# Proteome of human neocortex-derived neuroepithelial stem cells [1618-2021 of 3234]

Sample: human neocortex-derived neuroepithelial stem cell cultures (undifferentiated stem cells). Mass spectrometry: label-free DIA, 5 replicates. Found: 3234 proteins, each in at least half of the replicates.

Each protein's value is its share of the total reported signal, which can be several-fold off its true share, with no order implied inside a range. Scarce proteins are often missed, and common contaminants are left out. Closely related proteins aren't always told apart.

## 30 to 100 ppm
gene	description
AARSD1	Alanyl-tRNA editing protein Aarsd1
ABCB7	Iron-sulfur clusters transporter ABCB7, mitochondrial
ABHD16A	Phosphatidylserine lipase ABHD16A
ACADSB	Short/branched chain specific acyl-CoA dehydrogenase, mitochondrial
ACBD3	Golgi resident protein GCP60
ACO1	Cytoplasmic aconitate hydratase
ACYP2	Acylphosphatase-2
ADAR	Double-stranded RNA-specific adenosine deaminase
ADK	Adenosine kinase
AFDN	Afadin
AGFG1	Arf-GAP domain and FG repeat-containing protein 1
AGL	Glycogen debranching enzyme
AGO2	Protein argonaute-2
AHNAK2	Protein AHNAK2
AIMP2	Aminoacyl tRNA synthase complex-interacting multifunctional protein 2
AIP	AH receptor-interacting protein
ALG2	Alpha-1,3/1,6-mannosyltransferase ALG2
ANKFY1	Rabankyrin-5
ANKRD18B	Ankyrin repeat domain-containing protein 18B
ANP32D	Acidic leucine-rich nuclear phosphoprotein 32 family member D
AP3M1	AP-3 complex subunit mu-1
ARHGAP29	Rho GTPase-activating protein 29
ARIH1	E3 ubiquitin-protein ligase ARIH1
ARL8A	ADP-ribosylation factor-like protein 8A
ARL8B	ADP-ribosylation factor-like protein 8B
ARPIN	Arpin
ASF1A	Histone chaperone ASF1A
ATAT1	Alpha-tubulin N-acetyltransferase 1
ATG3	Ubiquitin-like-conjugating enzyme ATG3
ATL1	Atlastin-1
ATL3	Atlastin-3
ATP2B1	Plasma membrane calcium-transporting ATPase 1
ATP6V0A1	V-type proton ATPase 116 kDa subunit a 1
ATP6V1E2	V-type proton ATPase subunit E 2
ATXN2L	Ataxin-2-like protein
B4GAT1	Beta-1,4-glucuronyltransferase 1
BABAM2	BRISC and BRCA1-A complex member 2
BAG6	Large proline-rich protein BAG6
BASP1	Brain acid soluble protein 1
BLVRB	Flavin reductase (NADPH)
BPNT1	3'(2'),5'-bisphosphate nucleotidase 1
BUD31	Protein BUD31 homolog
C1orf198	Uncharacterized protein C1orf198
CADM4	Cell adhesion molecule 4
CBX1	Chromobox protein homolog 1
CCAR1	Cell division cycle and apoptosis regulator protein 1
CCDC6	Coiled-coil domain-containing protein 6
CD2AP	CD2-associated protein
CD2BP2	CD2 antigen cytoplasmic tail-binding protein 2
CDK11A	Cyclin-dependent kinase 11A
CDK5	Cyclin-dependent kinase 5
CELF1	CUGBP Elav-like family member 1
CEP170	Centrosomal protein of 170 kDa
CHLSN	Protein cholesin
CHMP1A	Charged multivesicular body protein 1a
CLCN7	H(+)/Cl(-) exchange transporter 7
CLIP2	CAP-Gly domain-containing linker protein 2
CLN5	Bis(monoacylglycero)phosphate synthase CLN5
CLPB	Mitochondrial disaggregase
CNOT1	CCR4-NOT transcription complex subunit 1
CNPY3	Protein canopy homolog 3
COLGALT2	Procollagen galactosyltransferase 2
COMT	Catechol O-methyltransferase
COPS2	COP9 signalosome complex subunit 2
COPS7A	COP9 signalosome complex subunit 7a
CORO7	Coronin-7
COX5B	Cytochrome c oxidase subunit 5B, mitochondrial
COX6B1	Cytochrome c oxidase subunit 6B1
CPNE2	Copine-2
CPPED1	Serine/threonine-protein phosphatase CPPED1
CPSF2	Cleavage and polyadenylation specificity factor subunit 2
CPSF3	Cleavage and polyadenylation specificity factor subunit 3
CPT2	Carnitine O-palmitoyltransferase 2, mitochondrial
CRAT	Carnitine O-acetyltransferase
CRYZL1	Quinone oxidoreductase-like protein 1
CSTF1	Cleavage stimulation factor subunit 1
CSTF2	Cleavage stimulation factor subunit 2
CTBP2	C-terminal-binding protein 2
CTNNA2	Catenin alpha-2
CUL4A	Cullin-4A
CUL4B	Cullin-4B
CUL5	Cullin-5
CYB5R1	NADH-cytochrome b5 reductase 1
DAP3	Small ribosomal subunit protein mS29
DARS2	Aspartate--tRNA ligase, mitochondrial
DCTN5	Dynactin subunit 5
DDB2	DNA damage-binding protein 2
DDRGK1	DDRGK domain-containing protein 1
DDX46	Probable ATP-dependent RNA helicase DDX46
DFFA	DNA fragmentation factor subunit alpha
DHRS1	Dehydrogenase/reductase SDR family member 1
DHRS4	Dehydrogenase/reductase SDR family member 4
DIPK2A	Divergent protein kinase domain 2A
DLG1	Disks large homolog 1
DNAJB6	DnaJ homolog subfamily B member 6
DNAJC3	DnaJ homolog subfamily C member 3
DNPEP	Aspartyl aminopeptidase
DRG2	Developmentally-regulated GTP-binding protein 2
DYNLT1	Dynein light chain Tctex-type 1
ECI1	Enoyl-CoA delta isomerase 1, mitochondrial
EIF2B1	Translation initiation factor eIF2B subunit alpha
EIF3M	Eukaryotic translation initiation factor 3 subunit M
ELAC2	Zinc phosphodiesterase ELAC protein 2
ELP1	Elongator complex protein 1
EML2	Echinoderm microtubule-associated protein-like 2
EPB41L2	Band 4.1-like protein 2
EPM2AIP1	EPM2A-interacting protein 1
EPS15L1	Epidermal growth factor receptor substrate 15-like 1
ERAP1	Endoplasmic reticulum aminopeptidase 1
ERGIC3	Endoplasmic reticulum-Golgi intermediate compartment protein 3
ERLIN1	Erlin-1
EXOC1	Exocyst complex component 1
EXOC2	Exocyst complex component 2
EXOC3	Exocyst complex component 3
EXOC4	Exocyst complex component 4
EXOSC8	Exosome complex component RRP43
EXOSC9	Exosome complex component RRP45
FAHD2A	Oxaloacetate tautomerase FAHD2A, mitochondrial
FAM3C	Protein FAM3C
FIP1L1	Pre-mRNA 3'-end-processing factor FIP1
FMNL2	Formin-like protein 2
FMR1	Fragile X messenger ribonucleoprotein 1
FNBP1L	Formin-binding protein 1-like
FUCA2	Plasma alpha-L-fucosidase
FUNDC2	FUN14 domain-containing protein 2
FXR2	RNA-binding protein FXR2
GABARAPL2	Gamma-aminobutyric acid receptor-associated protein-like 2
GAK	Cyclin-G-associated kinase
GALM	Galactose mutarotase
GAPVD1	GTPase-activating protein and VPS9 domain-containing protein 1
GBE1	1,4-alpha-glucan-branching enzyme
GBF1	Golgi-specific brefeldin A-resistance guanine nucleotide exchange factor 1
GCDH	Glutaryl-CoA dehydrogenase, mitochondrial
GLS	Glutaminase kidney isoform, mitochondrial
GNL1	Guanine nucleotide-binding protein-like 1
GNPDA1	Glucosamine-6-phosphate deaminase 1
GPAA1	GPI-anchor transamidase component GPAA1
GPHN	Gephyrin
GPX4	Phospholipid hydroperoxide glutathione peroxidase GPX4
GPX8	Probable glutathione peroxidase 8
GSK3A	Glycogen synthase kinase-3 alpha
GSN	Gelsolin
GSTK1	Glutathione S-transferase kappa 1
GTPBP1	GTP-binding protein 1
GUK1	Guanylate kinase
GYS1	Glycogen [starch] synthase, muscle
H1-0	Histone H1.0
HAGH	Hydroxyacylglutathione hydrolase, mitochondrial
HDAC6	Protein deacetylase HDAC6
HEATR5A	HEAT repeat-containing protein 5A
HMGCL	Hydroxymethylglutaryl-CoA lyase, mitochondrial
HNRNPH2	Heterogeneous nuclear ribonucleoprotein H2
IDH3B	Isocitrate dehydrogenase [NAD] subunit beta, mitochondrial
IDH3G	Isocitrate dehydrogenase [NAD] subunit gamma, mitochondrial
IFT27	Intraflagellar transport protein 27 homolog
ILVBL	2-hydroxyacyl-CoA lyase 2
IRS2	Insulin receptor substrate 2
ITGA2	Integrin alpha-2
ITSN1	Intersectin-1
KDM1A	Lysine-specific histone demethylase 1A
KIDINS220	Kinase D-interacting substrate of 220 kDa
KIF3A	Kinesin-like protein KIF3A
KLC2	Kinesin light chain 2
KPNA3	Importin subunit alpha-4
LAMA5	Laminin subunit alpha-5
LAMTOR1	Ragulator complex protein LAMTOR1
LANCL2	LanC-like protein 2
LARP7	La-related protein 7
LARS2	Leucine--tRNA ligase, mitochondrial
LLGL1	Lethal(2) giant larvae protein homolog 1
LMAN2L	VIP36-like protein
LNPK	Endoplasmic reticulum junction formation protein lunapark
LRPAP1	Alpha-2-macroglobulin receptor-associated protein
LRRC40	Leucine-rich repeat-containing protein 40
LZTFL1	Leucine zipper transcription factor-like protein 1
M6PR	Cation-dependent mannose-6-phosphate receptor
MAGED1	Melanoma-associated antigen D1
MAGOHB	Protein mago nashi homolog 2
MANBA	Beta-mannosidase
MAP4K4	Mitogen-activated protein kinase kinase kinase kinase 4
MAVS	Mitochondrial antiviral-signaling protein
MBNL1	Muscleblind-like protein 1
MBOAT7	Membrane-bound acylglycerophosphatidylinositol O-acyltransferase MBOAT7
MCCC2	Methylcrotonoyl-CoA carboxylase beta chain, mitochondrial
METAP2	Methionine aminopeptidase 2
MICOS10	MICOS complex subunit MIC10
MIEN1	Migration and invasion enhancer 1
MMUT	Methylmalonyl-CoA mutase, mitochondrial
MOB4	MOB-like protein phocein
MPDU1	Mannose-P-dolichol utilization defect 1 protein
MRE11	Double-strand break repair protein MRE11
MRPL11	Large ribosomal subunit protein uL11m
MRPL15	Large ribosomal subunit protein uL15m
MRPL17	Large ribosomal subunit protein bL17m
MRPL18	Large ribosomal subunit protein uL18m
MRPL22	Large ribosomal subunit protein uL22m
MRPL27	Large ribosomal subunit protein bL27m
MRPL41	Large ribosomal subunit protein mL41
MRPL44	Large ribosomal subunit protein mL44
MRPL45	Large ribosomal subunit protein mL45
MRPL9	Large ribosomal subunit protein bL9m
MRPS22	Small ribosomal subunit protein mS22
MRPS23	Small ribosomal subunit protein mS23
MRPS30	Large ribosomal subunit protein mL65
MRPS9	Small ribosomal subunit protein uS9m
MSI1	RNA-binding protein Musashi homolog 1
MT-ATP6	ATP synthase F(0) complex subunit a
MTAP	S-methyl-5'-thioadenosine phosphorylase
MTREX	Exosome RNA helicase MTR4
MTSS2	Protein MTSS 2
MYADM	Myeloid-associated differentiation marker
MYH15	Myosin-15
MYO1E	Unconventional myosin-Ie
MYO6	Unconventional myosin-VI
NAPG	Gamma-soluble NSF attachment protein
NCOA5	Nuclear receptor coactivator 5
NDUFA12	NADH dehydrogenase [ubiquinone] 1 alpha subcomplex subunit 12
NDUFA8	NADH dehydrogenase [ubiquinone] 1 alpha subcomplex subunit 8
NDUFS2	NADH dehydrogenase [ubiquinone] iron-sulfur protein 2, mitochondrial
NDUFS3	NADH dehydrogenase [ubiquinone] iron-sulfur protein 3, mitochondrial
NDUFS7	NADH dehydrogenase [ubiquinone] iron-sulfur protein 7, mitochondrial
NDUFS8	NADH dehydrogenase [ubiquinone] iron-sulfur protein 8, mitochondrial
NEFM	Neurofilament medium polypeptide
NEMF	Ribosome quality control complex subunit NEMF
NENF	Neudesin
NKX2-1	Homeobox protein Nkx-2.1
NOP2	28S rRNA (cytosine(4447)-C(5))-methyltransferase
NPTN	Neuroplastin
NRM	Nurim
NSUN2	RNA cytosine C(5)-methyltransferase NSUN2
NTMT1	N-terminal Xaa-Pro-Lys N-methyltransferase 1
NUDT4B	Diphosphoinositol polyphosphate phosphohydrolase NUDT4B
NUFIP2	FMR1-interacting protein NUFIP2
NUP133	Nuclear pore complex protein Nup133
NUP35	Nucleoporin NUP35
NUP54	Nucleoporin p54
NUP98	Nuclear pore complex protein Nup98-Nup96
NUTF2	Nuclear transport factor 2
OGT	UDP-N-acetylglucosamine--peptide N-acetylglucosaminyltransferase 110 kDa subunit
OLFML2A	Olfactomedin-like protein 2A
OSBPL8	Oxysterol-binding protein-related protein 8
PAAF1	Proteasomal ATPase-associated factor 1
PANK4	4'-phosphopantetheine phosphatase
PAXX	Protein PAXX
PDHX	Pyruvate dehydrogenase protein X component, mitochondrial
PDXP	Chronophin
PELP1	Proline-, glutamic acid- and leucine-rich protein 1
PES1	Pescadillo homolog
PGM2	Phosphopentomutase
PHLPP1	PH domain leucine-rich repeat-containing protein phosphatase 1
PHYHIPL	Phytanoyl-CoA hydroxylase-interacting protein-like
PIGS	GPI-anchor transamidase component PIGS
PIN4	Peptidyl-prolyl cis-trans isomerase NIMA-interacting 4
PITHD1	PITH domain-containing protein 1
PLOD2	Procollagen-lysine,2-oxoglutarate 5-dioxygenase 2
PLPP3	Phospholipid phosphatase 3
PLSCR3	Phospholipid scramblase 3
PNPT1	Polyribonucleotide nucleotidyltransferase 1, mitochondrial
POLR2A	DNA-directed RNA polymerase II subunit RPB1
PON2	Serum paraoxonase/arylesterase 2
PPIL1	Peptidyl-prolyl cis-trans isomerase-like 1
PPIL3	Peptidyl-prolyl cis-trans isomerase-like 3
PPP1CC	Serine/threonine-protein phosphatase PP1-gamma catalytic subunit
PPP1R2	Protein phosphatase inhibitor 2
PPP2R2C	Serine/threonine-protein phosphatase 2A 55 kDa regulatory subunit B gamma isoform
PPP2R5E	Serine/threonine-protein phosphatase 2A 56 kDa regulatory subunit epsilon isoform
PPP3CA	Protein phosphatase 3 catalytic subunit alpha
PPP4R1	Serine/threonine-protein phosphatase 4 regulatory subunit 1
PPP6C	Serine/threonine-protein phosphatase 6 catalytic subunit
PPP6R3	Serine/threonine-protein phosphatase 6 regulatory subunit 3
PRP4K	Serine/threonine-protein kinase PRP4 homolog
PRPF40A	Pre-mRNA-processing factor 40 homolog A
PSMG2	Proteasome assembly chaperone 2
PTCD3	Small ribosomal subunit protein mS39
PURB	Transcriptional regulator protein Pur-beta
PYM1	Partner of Y14 and mago
RAB12	Ras-related protein Rab-12
RAB3GAP1	Rab3 GTPase-activating protein catalytic subunit
RAB4A	Ras-related protein Rab-4A
RAB5A	Ras-related protein Rab-5A
RABL3	Rab-like protein 3
RAE1	mRNA export factor RAE1
RALA	Ras-related protein Ral-A
RANBP2	E3 SUMO-protein ligase RanBP2
RANBP3	Ran-binding protein 3
RAP1B	Ras-related protein Rap-1b
RBM15	RNA-binding protein 15
RBM17	Splicing factor 45
RBM4	RNA-binding protein 4
RDH14	Retinol dehydrogenase 14
RELA	Transcription factor p65
RHOB	Rho-related GTP-binding protein RhoB
RIDA	2-iminobutanoate/2-iminopropanoate deaminase
RMDN3	Regulator of microtubule dynamics protein 3
RNPEP	Aminopeptidase B
RPL37A	Large ribosomal subunit protein eL43
RPS15	Small ribosomal subunit protein uS19
RPS27A	Ubiquitin-ribosomal protein eS31 fusion protein
RRAGA	Ras-related GTP-binding protein A
RUFY1	RUN and FYVE domain-containing protein 1
SAFB2	Scaffold attachment factor B2
SAP30BP	SAP30-binding protein
SBF1	Myotubularin-related protein 5
SCFD1	Sec1 family domain-containing protein 1
SCYL1	N-terminal kinase-like protein
SDF4	45 kDa calcium-binding protein
SDHB	Succinate dehydrogenase [ubiquinone] iron-sulfur subunit, mitochondrial
SEC23B	Protein transport protein Sec23B
SEC23IP	SEC23-interacting protein
SEC24A	Protein transport protein Sec24A
SEC24D	Protein transport protein Sec24D
SEC62	Translocation protein SEC62
SEPTIN10	Septin-10
SEPTIN5	Septin-5
SF1	Splicing factor 1
SH3BP4	SH3 domain-binding protein 4
SH3GLB2	Endophilin-B2
SHTN1	Shootin-1
SKIC2	Superkiller complex protein 2
SKIC3	Superkiller complex protein 3
SLC16A1	Monocarboxylate transporter 1
SLC25A10	Mitochondrial dicarboxylate carrier
SLC25A22	Mitochondrial glutamate carrier 1
SLC25A25	Mitochondrial adenyl nucleotide antiporter SLC25A25
SLC33A1	Acetyl-coenzyme A transporter 1
SLTM	SAFB-like transcription modulator
SMC3	Structural maintenance of chromosomes protein 3
SNX17	Sorting nexin-17
SNX5	Sorting nexin-5
SRPRA	Signal recognition particle receptor subunit alpha
SRSF10	Serine/arginine-rich splicing factor 10
SRSF11	Serine/arginine-rich splicing factor 11
SRSF4	Serine/arginine-rich splicing factor 4
STAU2	Double-stranded RNA-binding protein Staufen homolog 2
STRN3	Striatin-3
STX12	Syntaxin-12
SUGP2	SURP and G-patch domain-containing protein 2
SUMF2	Inactive C-alpha-formylglycine-generating enzyme 2
SUN1	SUN domain-containing protein 1
SUPT6H	Transcription elongation factor SPT6
SYNJ2BP	Synaptojanin-2-binding protein
TACC1	Transforming acidic coiled-coil-containing protein 1
TANC1	Protein TANC1
TBL2	Transducin beta-like protein 2
TCOF1	Treacle protein
TEX264	Testis-expressed protein 264
TFAM	Transcription factor A, mitochondrial
THOP1	Thimet oligopeptidase
THYN1	Thymocyte nuclear protein 1
TIA1	Cytotoxic granule associated RNA binding protein TIA1
TIAL1	Nucleolysin TIAR
TM9SF1	Transmembrane 9 superfamily member 1
TM9SF2	Transmembrane 9 superfamily member 2
TMCO1	Calcium load-activated calcium channel
TMED1	Transmembrane emp24 domain-containing protein 1
TMED5	Transmembrane emp24 domain-containing protein 5
TMEM109	Voltage-gated monoatomic cation channel TMEM109
TMEM126A	Transmembrane protein 126A
TMEM205	Transmembrane protein 205
TMX4	Thioredoxin-related transmembrane protein 4
TNPO2	Transportin-2
TOMM22	Mitochondrial import receptor subunit TOM22 homolog
TOMM34	Mitochondrial import receptor subunit TOM34
TOMM40	Mitochondrial import receptor subunit TOM40 homolog
TOR1AIP1	Torsin-1A-interacting protein 1
TOR1AIP2	Torsin-1A-interacting protein 2
TRIM25	E3 ubiquitin/ISG15 ligase TRIM25
TRIOBP	TRIO and F-actin-binding protein
TRMT10C	tRNA methyltransferase 10 homolog C
TST	Thiosulfate sulfurtransferase
TUBB4A	Tubulin beta-4A chain
TUBG1	Tubulin gamma-1 chain
TUBGCP2	Gamma-tubulin complex component 2
TXLNA	Alpha-taxilin
U2AF1	Splicing factor U2AF 35 kDa subunit
UBE2D2	Ubiquitin-conjugating enzyme E2 D2
UBE4A	Ubiquitin conjugation factor E4 A
UBL4A	Ubiquitin-like protein 4A
UBR7	Putative E3 ubiquitin-protein ligase UBR7
UCHL3	Ubiquitin carboxyl-terminal hydrolase isozyme L3
UFC1	Ubiquitin-fold modifier-conjugating enzyme 1
UFD1	Ubiquitin recognition factor in ER-associated degradation protein 1
USP10	Ubiquitin carboxyl-terminal hydrolase 10
VPS11	Vacuolar protein sorting-associated protein 11 homolog
VPS13C	Intermembrane lipid transfer protein VPS13C
VPS16	Vacuolar protein sorting-associated protein 16 homolog
VPS25	Vacuolar protein-sorting-associated protein 25
VPS26B	Vacuolar protein sorting-associated protein 26B
VPS33A	Vacuolar protein sorting-associated protein 33A
WBP2	WW domain-binding protein 2
WDR5	WD repeat-containing protein 5
XPNPEP1	Xaa-Pro aminopeptidase 1
XPOT	Exportin-T
XRN2	5'-3' exoribonuclease 2
YARS2	Tyrosine--tRNA ligase, mitochondrial
YIF1B	Protein YIF1B
YKT6	Synaptobrevin homolog YKT6
YLPM1	YLP motif-containing protein 1
ZFR	Zinc finger RNA-binding protein
ZNF326	DBIRD complex subunit ZNF326
ZNF512	Zinc finger protein 512
ZNF638	Zinc finger protein 638
ZRANB2	Zinc finger Ran-binding domain-containing protein 2
ZW10	Centromere/kinetochore protein zw10 homolog